**GEKO1 (Os08g0339200), Oryza sativa**

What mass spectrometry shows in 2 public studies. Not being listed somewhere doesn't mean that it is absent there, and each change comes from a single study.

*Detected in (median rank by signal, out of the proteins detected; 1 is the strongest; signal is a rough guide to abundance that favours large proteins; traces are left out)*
- cultured cells — rank 360 of 1900 (1 study)
- seed — rank 3100 of 6000 (1 study)
- leaf — rank 4400 of 7800 (1 study)